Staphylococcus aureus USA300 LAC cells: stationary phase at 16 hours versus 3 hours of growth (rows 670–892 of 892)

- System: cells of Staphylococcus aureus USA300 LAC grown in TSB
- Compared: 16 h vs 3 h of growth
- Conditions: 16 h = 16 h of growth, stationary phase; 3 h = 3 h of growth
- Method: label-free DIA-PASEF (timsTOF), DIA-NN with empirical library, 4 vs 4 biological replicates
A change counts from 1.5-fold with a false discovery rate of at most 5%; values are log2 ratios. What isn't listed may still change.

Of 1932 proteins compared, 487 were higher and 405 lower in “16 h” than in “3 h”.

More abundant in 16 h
Symbol,Name,Log2 ratio
mraZ,Transcriptional regulator MraZ,+0.9
sarA,Transcriptional regulator SarA,+0.9
moaB,Molybdenum cofactor biosynthesis protein B,+0.9
SAUSA300_1667,Putative glycerophosphoryl diester phosphodiesterase,+0.9
SAUSA300_2103,"ABC transporter, ATP-binding protein",+0.9
agrA,Accessory gene regulator protein A,+0.9
SAUSA300_1684,Maebl,+0.9
srrA,Transcriptional regulatory protein SrrA,+0.9
folA,Dihydrofolate reductase,+0.9
SAUSA300_2449,Putative transporter,+0.9
addB,ATP-dependent helicase/deoxyribonuclease subunit B,+0.9
trpB,Tryptophan synthase beta chain,+0.9
SAUSA300_2260,Inositol monophosphatase family protein,+0.9
SAUSA300_0665,"Acetyltransferase, GNAT family",+0.9
bglA,6-phospho-beta-glucosidase,+0.9
nuc,Thermonuclease,+0.9
SAUSA300_0726,Glycerate kinase family protein,+0.9
SAUSA300_1491,Proline dipeptidase,+0.9
SAUSA300_0997,UPF0223 protein SAUSA300_0997,+0.9
SAUSA300_1788,YtxH domain-containing protein,+0.8
SAUSA300_2496,D-lactate dehydrogenase,+0.8
clpP,ATP-dependent Clp protease proteolytic subunit,+0.8
SAUSA300_1160,Uncharacterized protein,+0.8
SAUSA300_0261,Methyltransferase domain-containing protein,+0.8
SAUSA300_0602,Uncharacterized protein,+0.8
SAUSA300_1323,Scaffold protein Nfu/NifU N-terminal domain-containing protein,+0.8
SAUSA300_2525,Fructosamine kinase family protein,+0.8
SAUSA300_2473,Alpha/beta hydrolase fold-3 domain-containing protein,+0.8
SAUSA300_2053,YwpF protein,+0.8
SAUSA300_2529,PhnB-like domain-containing protein,+0.8
qoxB,Probable quinol oxidase subunit 1,+0.8
dnaK,Chaperone protein DnaK,+0.8
oppD,"Oligopeptide ABC transporter, ATP-binding protein",+0.8
oppC,"Oligopeptide ABC transporter, permease protein",+0.8
arcC3,Carbamate kinase 3,+0.8
hemL2,"Glutamate-1-semialdehyde 2,1-aminomutase 2",+0.8
SAUSA300_0508,Excinuclease ABC subunit B,+0.8
SAUSA300_1174,DUF3388 domain-containing protein,+0.8
nagD,Acid sugar phosphatase,+0.8
SAUSA300_0679,Uncharacterized protein,+0.8
gatC,Aspartyl/glutamyl-tRNA(Asn/Gln) amidotransferase subunit C,+0.8
SAUSA300_2459,"Transcriptional regulator, MarR family",+0.8
SAUSA300_0666,Cytokinin riboside 5'-monophosphate phosphoribohydrolase,+0.8
SAUSA300_1057,Uncharacterized protein,+0.8
oppA,"Oligopeptide ABC transporter, substrate-binding protein",+0.8
crr,PTS system glucose-specific EIIA component,+0.8
dapH,"2,3,4,5-tetrahydropyridine-2,6-dicarboxylate N-acetyltransferase",+0.8
SAUSA300_2264,"Phosphosugar-binding transcriptional regulator, RpiR family",+0.8
rpoZ,DNA-directed RNA polymerase subunit omega,+0.8
SAUSA300_2043,Copper-sensing transcriptional repressor CsoR,+0.8
SAUSA300_0668,Uncharacterized protein,+0.8
SAUSA300_1214,Aromatic amino acid beta-eliminating lyase/threonine aldolase domain-containing protein,+0.8
msrB,Peptide methionine sulfoxide reductase MsrB,+0.8
SAUSA300_0812,Phage capsid protein,+0.8
SAUSA300_0657,DUF402 domain-containing protein,+0.8
SAUSA300_1011,Uncharacterized protein,+0.8
qoxA,Probable quinol oxidase subunit 2,+0.8
SAUSA300_0841,Type II NADH:quinone oxidoreductase,+0.8
SAUSA300_1652,UspA domain-containing protein,+0.8
SAUSA300_2313,L-lactate permease,+0.8
SAUSA300_2163,Uncharacterized hydrolase SAUSA300_2163,+0.8
entB,Isochorismatase,+0.8
SAUSA300_1653,UPF0173 metal-dependent hydrolase SAUSA300_1653,+0.8
SAUSA300_1184,Thiamine-binding protein domain-containing protein,+0.8
SAUSA300_1580,Bacterial luciferase family protein,+0.8
ccpA,Catabolite control protein A,+0.8
efb,Fibrinogen-binding protein,+0.8
SAUSA300_1225,Aspartokinase,+0.7
SAUSA300_0041,ACP synthase,+0.7
SAUSA300_1693,Metallo-beta-lactamase domain-containing protein,+0.7
cysS,Cysteine--tRNA ligase,+0.7
SAUSA300_2159,Aldo/keto reductase family protein,+0.7
gntP,Gluconate permease,+0.7
dapB,4-hydroxy-tetrahydrodipicolinate reductase,+0.7
ipdC,Alpha-keto-acid decarboxylase,+0.7
SAUSA300_0382,L-cystine uptake protein TcyP,+0.7
qoxC,Probable quinol oxidase subunit 3,+0.7
uvrC,UvrABC system protein C,+0.7
SAUSA300_0269,Choloylglycine hydrolase family protein,+0.7
SAUSA300_0549,"Glycosyl transferase, group 1 family protein",+0.7
trxA,Thioredoxin,+0.7
SAUSA300_0834,D-isomer specific 2-hydroxyacid dehydrogenase,+0.7
SAUSA300_1304,Uncharacterized protein,+0.7
SAUSA300_1986,Nitroreductase family protein,+0.7
agrC,Accessory gene regulator protein C,+0.7
scrR,Sucrose operon repressor,+0.7
SAUSA300_0265,Putative ribose operon repressor,+0.7
cysE,Serine acetyltransferase,+0.7
SAUSA300_2394,YdhG-like domain-containing protein,+0.7
SAUSA300_0555,3-hexulose-6-phosphate synthase,+0.7
SAUSA300_2339,GAF domain-containing protein,+0.7
SAUSA300_1006,UPF0637 protein SAUSA300_1006,+0.7
purS,Phosphoribosylformylglycinamidine synthase subunit PurS,+0.7
ctaA,Heme A synthase,+0.7
cap5O,Capsular polysaccharide biosynthesis protein Cap5O,+0.7
SAUSA300_0413,Uncharacterized lipoprotein SAUSA300_0413,+0.7
SAUSA300_1194,"Hydrolase, alpha/beta hydrolase fold family",+0.7
hup,DNA-binding protein HU,+0.7
rnz,Ribonuclease Z,+0.7
SAUSA300_0982,DUF697 domain-containing protein,+0.7
SAUSA300_0296,TIGR01741 family protein,+0.7
SAUSA300_0589,Aldo/keto reductase family protein,+0.7
hslV,ATP-dependent protease subunit HslV,+0.7
SAUSA300_0440,MutT/nudix family protein,+0.7
SAUSA300_2398,Putative membrane protein,+0.7
SAUSA300_2513,NmrA-like domain-containing protein,+0.7
glpT,Glycerol-3-phosphate transporter,+0.7
SAUSA300_1229,"Hydrolase, haloacid dehalogenase-like family",+0.7
vraB,Putative acetyl-CoA C-acetyltransferase VraB,+0.7
SAUSA300_0030,Putative glycerophosphoryl diester phosphodiesterase,+0.7
groEL,Chaperonin GroEL,+0.7
SAUSA300_1396,"PhiSLT ORF151-like protein, major tail protein",+0.7
dnaE,DNA polymerase III subunit alpha,+0.7
SAUSA300_1902,Uncharacterized protein SAUSA300_1902,+0.7
glyQS,Glycine--tRNA ligase,+0.7
SAUSA300_2480,"Transcriptional regulator, LysR family",+0.7
SAUSA300_0630,"ABC transporter, ATP-binding protein",+0.7
SAUSA300_1007,Inositol monophosphatase family protein,+0.7
graR,Response regulator protein GraR,+0.7
SAUSA300_0590,FMN-dependent NADPH-azoreductase,+0.7
thyA,Thymidylate synthase,+0.7
SAUSA300_2633,Putative hemin import ATP-binding protein HrtA,+0.7
SAUSA300_0621,Manganese transport regulator,+0.7
SAUSA300_0693,Putative lipoprotein,+0.7
SAUSA300_1969,"Phi77 ORF011-like protein, phage transcriptional repressor",+0.6
SAUSA300_2272,Activator of Hsp90 ATPase homologue 1/2-like C-terminal domain-containing protein,+0.6
SAUSA300_2619,DNA-directed RNA polymerase subunit delta,+0.6
SAUSA300_1197,Glutathione peroxidase,+0.6
SAUSA300_1848,Nucleoside triphosphate/diphosphate phosphatase,+0.6
copA,Copper-exporting P-type ATPase,+0.6
oppF,"Oligopeptide ABC transporter, ATP-binding protein",+0.6
SAUSA300_1440,Uncharacterized protein,+0.6
SAUSA300_1064,"Transporter, TRAP family",+0.6
nfrA,NADPH-dependent oxidoreductase,+0.6
SAUSA300_pUSA010001,Replication protein,+0.6
ilvC,Ketol-acid reductoisomerase (NADP(+)),+0.6
map,Methionine aminopeptidase,+0.6
tag,DNA-3-methyladenine glycosidase,+0.6
SAUSA300_0329,Putative oxidoreductase,+0.6
SAUSA300_1450,"Oxidoreductase, aldo/keto reductase family",+0.6
treC,"Alpha,alpha-phosphotrehalase",+0.6
mcsB,Protein-arginine kinase,+0.6
hemB,Delta-aminolevulinic acid dehydratase,+0.6
SAUSA300_0604,"Hydrolase, alpha/beta hydrolase fold family",+0.6
SAUSA300_0748,Nucleotide-binding protein SAUSA300_0748,+0.6
chdC,Coproheme decarboxylase,+0.6
ybaK,Cys-tRNA(Pro)/Cys-tRNA(Cys) deacylase,+0.6
SAUSA300_0103,Uncharacterized lipoprotein SAUSA300_0103,+0.6
SAUSA300_0674,"Oxidoreductase, aldo/keto reductase family",+0.6
lexA,LexA repressor,+0.6
SAUSA300_1954,PhiPVL ORF050-like protein,+0.6
glpD,Aerobic glycerol-3-phosphate dehydrogenase,+0.6

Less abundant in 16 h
Gene,Protein name,Log2 ratio
queA,S-adenosylmethionine:tRNA ribosyltransferase-isomerase,-0.7
SAUSA300_2148,Alpha/beta hydrolase,-0.7
trkA,Potassium uptake protein,-0.7
SAUSA300_1796,UPF0754 membrane protein SAUSA300_1796,-0.7
SAUSA300_0483,Tetrapyrrole methylase family protein,-0.7
glmU,Bifunctional protein GlmU,-0.7
SAUSA300_2005,tRNA threonylcarbamoyladenosine biosynthesis protein TsaE,-0.7
SAUSA300_1543,Heme chaperone HemW,-0.7
SAUSA300_0702,Urea amidolyase-related protein,-0.7
sdrE,Serine-aspartate repeat-containing protein E,-0.7
SAUSA300_0326,Protein-ADP-ribose hydrolase,-0.7
SAUSA300_2385,Putative membrane protein,-0.7
lytR,Transcriptional regulatory protein LytR,-0.7
SAUSA300_0095,"Transcriptional regulator, LysR family domain protein",-0.7
SAUSA300_2382,Calcineurin-like phosphoesterase domain-containing protein,-0.7
SAUSA300_0755,Glycolytic operon regulator,-0.7
ureF,Urease accessory protein UreF,-0.7
SAUSA300_0205,Uncharacterized protein SAUSA300_0205,-0.7
SAUSA300_1451,"Oxidoreductase, short-chain dehydrogenase/reductase family",-0.7
SAUSA300_0025,5'-nucleotidase family protein,-0.7
rsmA,Ribosomal RNA small subunit methyltransferase A,-0.7
SAUSA300_2578,Putative phage infection protein,-0.6
tsaD,tRNA N6-adenosine threonylcarbamoyltransferase,-0.6
SAUSA300_1238,UPF0291 protein SAUSA300_1238,-0.6
SAUSA300_1455,"Transcriptional regulator, AraC family",-0.6
lytS,Sensor histidine kinase/phosphatase LytS,-0.6
lysP,Lysine-specific permease,-0.6
pgsA,CDP-diacylglycerol--glycerol-3-phosphate 3-phosphatidyltransferase,-0.6
SAUSA300_2587,Accessory secretory protein Asp1,-0.6
SAUSA300_2300,"Transcriptional regulator, TetR family",-0.6
SAUSA300_0486,Polyribonucleotide nucleotidyltransferase,-0.6
SAUSA300_1171,Peptidase M16 C-terminal domain-containing protein,-0.6
SAUSA300_1853,Uncharacterized protein,-0.6
rpsS,Small ribosomal subunit protein uS19,-0.6
miaA,tRNA dimethylallyltransferase,-0.6
SAUSA300_2538,Amino acid permease family protein,-0.6
SAUSA300_0923,Serine protease HtrA-like,-0.6
SAUSA300_2330,DUF3139 domain-containing protein,-0.6
SAUSA300_2136,"Iron compound ABC transporter, iron compound-binding protein",-0.6
norG,HTH-type transcriptional regulator NorG,-0.6
hisZ,ATP phosphoribosyltransferase regulatory subunit,-0.6
SAUSA300_0986,"Cytochrome D ubiquinol oxidase, subunit I",-0.6
SAUSA300_0912,Enoyl-[acyl-carrier-protein] reductase [NADPH],-0.6
pfkA,ATP-dependent 6-phosphofructokinase,-0.6
SAUSA300_2251,"6-phosphogluconate dehydrogenase, decarboxylating",-0.6
SAUSA300_2207,Xanthine/uracil permease family protein,-0.6
nreB,Oxygen sensor histidine kinase NreB,-0.6
serA,D-3-phosphoglycerate dehydrogenase,-0.6
rpsT,Small ribosomal subunit protein bS20,-0.6
SAUSA300_1022,DUF7147 domain-containing protein,-0.6
SAUSA300_1505,Metallo-beta-lactamase domain-containing protein,-0.6
SAUSA300_0123,"Siderophore biosynthesis protein, IucC family",-0.6
ecfA1,Energy-coupling factor transporter ATP-binding protein EcfA1,-0.6
mutS,DNA mismatch repair protein MutS,-0.6
ureD,Urease accessory protein UreD,-0.6
ftsK,DNA translocase FtsK,-0.6
recO,DNA repair protein RecO,-0.6
guaB,Inosine-5'-monophosphate dehydrogenase,-0.6
secF,Multifunctional fusion protein,-0.6
SAUSA300_2504,Acyltransferase,-0.6
comK,Competence transcription factor,-0.6
apt,Adenine phosphoribosyltransferase,-0.6
SAUSA300_0593,Cytosolic protein,-0.6
SAUSA300_2519,Putative cobalamin synthesis protein,-0.6
SAUSA300_0541,Deoxynucleoside kinase family protein,-0.6
SAUSA300_0373,Uncharacterized protein,-0.6
gltB,"Glutamate synthase, large subunit",-0.6
aspS,Aspartate--tRNA ligase,-0.6
rpoF,RNA polymerase sigma factor,-0.6
SAUSA300_0938,Uncharacterized protein,-0.6
murC,UDP-N-acetylmuramate--L-alanine ligase,-0.6